Title: Staphylococcus aureus triacylglycerol lipase (SAUSA300_0320)

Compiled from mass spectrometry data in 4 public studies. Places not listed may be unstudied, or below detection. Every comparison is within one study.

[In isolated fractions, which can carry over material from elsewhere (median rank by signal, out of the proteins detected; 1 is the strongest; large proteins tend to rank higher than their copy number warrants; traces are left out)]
• cultured cells, culture medium	no. 2 of 950 (2 studies, 1 to 2)

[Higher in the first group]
• cells of Staphylococcus aureus USA300 LAC grown in TSB | 6 h vs 3 h of growth | 2.5× (n=4)
• cells of Staphylococcus aureus USA300 LAC grown in TSB | 16 h vs 3 h of growth | 6.9× (n=4)
• secreted proteins from Staphylococcus aureus USA300 LAC cultures grown in TSB | 6 h vs 3 h of growth | 2.3× (n=4)
• secreted proteins from Staphylococcus aureus USA300 LAC cultures grown in TSB | 16 h vs 3 h of growth | 2.6× (n=4)
• Staphylococcus aureus JE2 (MRSA) cultures grown on agar | growth in milk vs growth on BHI | 4.5× (n=5)
• Staphylococcus aureus JE2 (MRSA) cultures grown on agar | growth in milk vs growth on bovine serum | 6.7× (n=5)

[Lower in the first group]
• Staphylococcus aureus USA300 LAC wild-type cells grown in TSB | 500 µM 2,2-dipyridyl (6 h) vs untreated | 2.4× (n=3)